RHTO_04225 – Oxoglutarate dehydrogenase (Succinyl-transferring) in Rhodotorula toruloides

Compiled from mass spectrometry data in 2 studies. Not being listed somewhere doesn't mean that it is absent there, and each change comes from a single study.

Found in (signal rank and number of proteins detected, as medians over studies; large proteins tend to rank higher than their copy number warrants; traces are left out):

cultured cells	#1400 of 2600 (2 studies, 990 to 1800)

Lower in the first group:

120 h stationary phase vs 48 h exponential phase, in Rhodotorula toruloides cells grown on xylose in batch bioreactors: 1.7-fold (n=3)
168 h late stationary phase vs 48 h exponential phase, in Rhodotorula toruloides cells grown on xylose in batch bioreactors: 2-fold (n=3)